**Protein abundance in uninfected human HFF-1 foreskin fibroblasts (48 h mock) (1 to 446 of 5361)**

HFF-1 cells are primary human foreskin fibroblasts, a standard host for propagating human cytomegalovirus (HCMV). These wild-type cells were mock-treated, taken through the same centrifugation as infected cultures, and harvested 48 h later for whole-cell proteome analysis. They serve as the uninfected baseline for infection studies.

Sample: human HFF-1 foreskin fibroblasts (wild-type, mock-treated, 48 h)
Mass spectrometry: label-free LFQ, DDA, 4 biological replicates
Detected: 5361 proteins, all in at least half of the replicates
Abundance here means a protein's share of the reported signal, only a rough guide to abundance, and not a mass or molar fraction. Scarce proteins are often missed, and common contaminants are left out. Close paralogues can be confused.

VIM: 31000 ppm; ACTG1: 25000 ppm; AHNAK: 24000 ppm; FLNA: 20000 ppm; MYH9: 18000 ppm; FN1: 14000 ppm; PLEC: 12000 ppm; LMNA: 10000 ppm; ANXA2/ANXA2P2: 8600 ppm; GAPDH: 8000 ppm; TUBA1B: 7400 ppm; ACTN4: 6900 ppm; COL6A3: 6300 ppm; PKM: 5800 ppm; TLN1: 5700 ppm; H4C1: 5500 ppm; TUBB4B: 5400 ppm; EEF1A1/EEF1A1P5: 5300 ppm; HSP90B1: 5200 ppm; HSPA5: 4800 ppm; P4HB: 4700 ppm; HSPA8: 4700 ppm; H2AC6/H2AC25/H2AC4/…: 4500 ppm.
TPM2: 4500 ppm; VCL: 4400 ppm; EEF2: 4400 ppm; SERPINH1: 4200 ppm; PDIA3: 4000 ppm; HSP90AB1: 4000 ppm; ACTN1: 4000 ppm; CLTC: 3700 ppm; ENO1: 3700 ppm; ANXA5: 3500 ppm; CKAP4: 3500 ppm; DYNC1H1: 3400 ppm; COL1A1: 3400 ppm; ANXA1: 3400 ppm; ANXA6: 3300 ppm; ANPEP: 3300 ppm; LDHA: 3200 ppm; CALD1: 3200 ppm; GANAB: 3200 ppm; H2BC21/H2BC3/H2BC17/…: 2900 ppm; ATP5F1B: 2800 ppm; MSN: 2800 ppm; TAGLN: 2800 ppm.
MYOF: 2700 ppm; HNRNPK: 2600 ppm; TKT: 2600 ppm; HSPD1: 2600 ppm; PPIB: 2600 ppm; ALDOA: 2600 ppm; CALR: 2600 ppm; H3-3A/H3-5: 2600 ppm; YWHAZ: 2500 ppm; VCP: 2500 ppm; LGALS1: 2400 ppm; PFN1: 2400 ppm; ATP5F1A: 2400 ppm; PRDX1: 2400 ppm; EIF4A1: 2400 ppm; IQGAP1: 2400 ppm; CAVIN1: 2400 ppm; UBA52: 2300 ppm; ALDH1A1: 2200 ppm; COL1A2: 2200 ppm; RPL4: 2100 ppm; PRDX6: 2100 ppm; TUBB: 2100 ppm.
PRKDC: 2100 ppm; PDIA4: 2000 ppm; SPTAN1: 2000 ppm; CALU: 2000 ppm; HSP90AA1: 2000 ppm; HSPB1: 2000 ppm; MYL6: 1900 ppm; CANX: 1900 ppm; HNRNPA2B1: 1900 ppm; RRBP1: 1900 ppm; FLNB: 1900 ppm; TPM4: 1900 ppm; EHD2: 1900 ppm; NPM1: 1900 ppm; PPIA: 1800 ppm; NES: 1800 ppm; HNRNPU: 1700 ppm; CFL1: 1700 ppm; H1-2: 1700 ppm; SPTBN1: 1700 ppm; CYB5R3: 1600 ppm; HNRNPM: 1600 ppm; PDIA6: 1600 ppm.
KPNB1: 1600 ppm; PGK1: 1600 ppm; YWHAE: 1600 ppm; RPL7A: 1600 ppm; RPS3: 1600 ppm; TPI1: 1600 ppm; CAP1: 1600 ppm; TPM3: 1600 ppm; RPL7: 1600 ppm; ILF3: 1500 ppm; FASN: 1500 ppm; COL12A1: 1500 ppm; RPSA: 1500 ppm; EEF1G: 1500 ppm; UBA1: 1500 ppm; THBS1: 1500 ppm; RPS4X: 1500 ppm; LDHB: 1500 ppm; CALM3/CALM2/CALM1: 1500 ppm; RPN1: 1500 ppm; NME2: 1500 ppm; COL6A1: 1500 ppm; XRCC6: 1500 ppm.
XRCC5: 1400 ppm; H1-5: 1400 ppm; RPS9: 1400 ppm; TAGLN2: 1400 ppm; RPL6: 1400 ppm; MYL12A: 1400 ppm; MVP: 1400 ppm; HDLBP: 1400 ppm; RPN2: 1400 ppm; MYO1C: 1400 ppm; DHX9: 1400 ppm; NCL: 1400 ppm; MYH10: 1300 ppm; RPS16: 1300 ppm; CCT8: 1300 ppm; LMO7: 1300 ppm; HSPA9: 1300 ppm; CCT2: 1300 ppm; HNRNPA1: 1300 ppm; GSN: 1300 ppm; SLC25A6: 1200 ppm; HNRNPC: 1200 ppm; S100A6: 1200 ppm.
TPM1: 1200 ppm; MDH2: 1200 ppm; TUBB6: 1200 ppm; RPLP2: 1200 ppm; SFPQ: 1200 ppm; GDI2: 1200 ppm; COPA: 1200 ppm; SND1: 1200 ppm; SEPTIN11: 1200 ppm; RPS8: 1100 ppm; PABPC1/PABPC3: 1100 ppm; ITGB1: 1100 ppm; FKBP10: 1100 ppm; RPL13: 1100 ppm; MAP4: 1100 ppm; CSPG4: 1100 ppm; CCT5: 1100 ppm; PTBP1: 1100 ppm; CAV1: 1100 ppm; EEF1D: 1100 ppm; HSPA1A/HSPA1B: 1100 ppm; ZYX: 1100 ppm; TCP1: 1100 ppm.
AP2B1: 1100 ppm; ACLY: 1100 ppm; HMGB1/HMGB1P1: 1100 ppm; CD44: 1000 ppm; HADHA: 1000 ppm; G6PD: 1000 ppm; CTSB: 1000 ppm; RACK1: 1000 ppm; MARCKS: 1000 ppm; PPP2R1A: 1000 ppm; RPS3A: 1000 ppm; LRPPRC: 1000 ppm; RPL3: 1000 ppm; DPYSL2: 1000 ppm; HSPG2: 1000 ppm; RPL27: 1000 ppm; PGAM1: 990 ppm; MATR3: 990 ppm; TGM2: 990 ppm; PLIN3: 980 ppm; RPLP0/RPLP0P6: 980 ppm; PRKCSH: 980 ppm; RPS7: 970 ppm.
HYOU1: 970 ppm; NONO: 960 ppm; CAND1: 960 ppm; CCT3: 960 ppm; ATP1A1: 960 ppm; WDR1: 960 ppm; COPG1: 950 ppm; RPS18: 950 ppm; VDAC1: 930 ppm; TXN: 930 ppm; GCN1: 930 ppm; RPL5: 920 ppm; TXNDC5: 920 ppm; COL6A2: 910 ppm; RAB1B: 910 ppm; CCT6A: 900 ppm; EEF1B2: 900 ppm; RTN4: 900 ppm; EIF3A: 890 ppm; MAP1B: 890 ppm; RPS2: 890 ppm; CLIC1: 880 ppm; CCT4: 880 ppm.
ESYT1: 870 ppm; RPS13: 860 ppm; PLS3: 860 ppm; MYLK: 850 ppm; RPL10A: 840 ppm; COPB1: 840 ppm; GSTP1: 840 ppm; RPL18: 830 ppm; RPS19: 830 ppm; LMNB1: 830 ppm; ATP2B4: 830 ppm; LMNB2: 820 ppm; RCN1: 820 ppm; ATP2A2: 820 ppm; ARPC2: 820 ppm; LRP1: 810 ppm; CLIC4: 810 ppm; ARF1: 800 ppm; HNRNPL: 800 ppm; IPO5: 800 ppm; YBX1: 790 ppm; GPI: 790 ppm; SEPTIN9: 790 ppm.
RAN: 790 ppm; RPL8: 780 ppm; CCT7: 770 ppm; KRT18: 770 ppm; TALDO1: 770 ppm; RPS14: 760 ppm; PHB2: 760 ppm; TRIM28: 760 ppm; CSE1L: 750 ppm; RPS11: 750 ppm; NUMA1: 740 ppm; CAVIN3: 740 ppm; STIP1: 740 ppm; TUFM: 740 ppm; RPL23A: 740 ppm; SEPTIN2: 730 ppm; IARS1: 730 ppm; DDX39B: 730 ppm; PSMD2: 730 ppm; TMSB4X: 730 ppm; GOT2: 730 ppm; HNRNPR: 720 ppm; P4HA2: 720 ppm.
YWHAB: 720 ppm; EIF4G1: 720 ppm; EPRS1: 720 ppm; SLC25A3: 710 ppm; UGDH: 710 ppm; ATL3: 710 ppm; TNC: 700 ppm; HNRNPH1: 700 ppm; PHB1: 700 ppm; CTNNA1: 700 ppm; DDX3X: 690 ppm; S100A4: 690 ppm; PHGDH: 680 ppm; EEA1: 680 ppm; ACTR2: 670 ppm; RCN3: 670 ppm; PSAP: 670 ppm; RPS25: 670 ppm; RBMX: 660 ppm; YWHAQ: 660 ppm; SF3B1: 660 ppm; HK1: 660 ppm; DDOST: 660 ppm.
DDX5: 650 ppm; MTHFD1: 650 ppm; LIMA1: 650 ppm; TXNRD1: 650 ppm; EZR: 650 ppm; COPB2: 650 ppm; CTSD: 650 ppm; PDCD6IP: 640 ppm; RPL17: 640 ppm; ASPH: 630 ppm; G3BP1: 630 ppm; PRPF8: 630 ppm; WARS1: 630 ppm; HADHB: 630 ppm; RPS12: 620 ppm; TMSB10: 620 ppm; GARS1: 620 ppm; PDLIM7: 620 ppm; SEC31A: 620 ppm; DPYSL3: 620 ppm; ACTR3: 620 ppm; ARHGDIA: 610 ppm; P4HA1: 610 ppm.
GLUD1/GLUD2: 610 ppm; S100A11: 610 ppm; LASP1: 610 ppm; NT5E: 610 ppm; NIBAN2: 610 ppm; KIF5B: 600 ppm; YWHAG: 600 ppm; ALDH18A1: 600 ppm; ILF2: 600 ppm; FERMT2: 600 ppm; HNRNPA3: 600 ppm; UGGT1: 600 ppm; MACF1: 590 ppm; SET/SETSIP: 590 ppm; ACADVL: 590 ppm; CS: 590 ppm; DBN1: 590 ppm; HSPA4: 590 ppm; ARPC4: 590 ppm; AHCY: 580 ppm; TMEM43: 580 ppm; RPL10/RPL10L: 580 ppm; RPS15A: 570 ppm.
DDX17: 570 ppm; RPL26: 570 ppm; SLC3A2: 560 ppm; SYNCRIP: 560 ppm; PLOD1: 560 ppm; FSCN1: 560 ppm; PSMD11: 560 ppm; DARS1: 560 ppm; PSMA5: 560 ppm; CNN3: 560 ppm; RPL14: 550 ppm; ITGA2: 550 ppm; UTRN: 550 ppm; KHSRP: 550 ppm; VDAC2: 550 ppm; RPL12: 550 ppm; RPL13A: 550 ppm; KTN1: 550 ppm; PCBP1: 550 ppm; TPR: 540 ppm; EHD1: 540 ppm; LRRC59: 540 ppm; DDB1: 540 ppm.
ACO2: 540 ppm; P3H1: 540 ppm; FUS: 540 ppm; PA2G4: 530 ppm; AP2A1: 530 ppm; RPL15: 530 ppm; UGP2: 530 ppm; RPS6: 530 ppm; EIF5A/EIF5AL1: 530 ppm; IDH2: 520 ppm; RPL19: 520 ppm; SEPTIN7: 520 ppm; LMAN1: 520 ppm; SNRNP200: 520 ppm; HP1BP3: 520 ppm; COL3A1: 520 ppm; CORO1C: 520 ppm; PARK7: 520 ppm; NQO1: 510 ppm; SHMT2: 510 ppm; IMMT: 510 ppm; GSTO1: 510 ppm; CAPZB: 510 ppm.
RPS20: 510 ppm; RAB7A: 500 ppm; PSMC4: 500 ppm; RPL9: 500 ppm; NPEPPS: 500 ppm; PRDX2: 500 ppm; EIF2S1: 490 ppm; GNAI2: 490 ppm; PARP1: 490 ppm; STOM: 490 ppm; ATIC: 490 ppm; SF3B2: 490 ppm; CAPNS1: 490 ppm; XPO1: 490 ppm; VARS1: 490 ppm; PAPSS2: 490 ppm; LAMP1: 490 ppm; EIF3B: 480 ppm; LGALS3: 480 ppm; UCHL1: 480 ppm; ARCN1: 480 ppm; RPL21: 480 ppm; DDX1: 480 ppm.
PSMD1: 480 ppm; USO1: 480 ppm; QARS1: 480 ppm; RARS1: 480 ppm; VAT1: 470 ppm; RPL35: 470 ppm; SCP2: 470 ppm; KHDRBS1: 470 ppm; ACAT1: 470 ppm; EMILIN1: 470 ppm; EIF4A3: 470 ppm; SSB: 470 ppm; SNRPD1: 470 ppm; PFKP: 470 ppm; MACROH2A1: 460 ppm; YWHAH: 460 ppm; H2AX/H2AC1/H2AJ: 460 ppm; IKBIP: 460 ppm; PSMD3: 460 ppm; PGRMC1: 460 ppm; SF3B3: 460 ppm; RAB11B: 460 ppm; PYGB: 460 ppm.
PDLIM5: 460 ppm; FHOD1: 460 ppm; DCTN1: 460 ppm; PGD: 460 ppm; NACA: 450 ppm; HNRNPD: 450 ppm; ARPC1B: 450 ppm; H2BC4/H2BC12/H2BC12L: 450 ppm; RTCB: 450 ppm; PCBP2: 450 ppm; HNRNPA0: 450 ppm; BASP1: 450 ppm; DST: 450 ppm; ANXA11: 450 ppm; TMED10: 450 ppm; STMN1: 440 ppm; RPS15: 440 ppm; EIF2S3/EIF2S3B: 440 ppm; NSF: 440 ppm; AARS1: 440 ppm; BANF1: 440 ppm; CTTN: 440 ppm; EIF3L: 440 ppm.
THY1: 440 ppm; PRMT1: 440 ppm; CRTAP: 440 ppm; S100A13: 430 ppm; PSMA7: 430 ppm; YARS1: 430 ppm; HSPE1: 430 ppm; ERP29: 430 ppm; RAB5C: 430 ppm.

The most abundant proteins are typical of a mesenchymal cell: vimentin, cytoplasmic actin, AHNAK, filamins, myosin-9, plectin and fibronectin. Extracellular matrix and its processing machinery are prominent, including collagen VI and collagen I chains and the collagen chaperone SERPINH1, along with ER chaperones such as BiP and endoplasmin.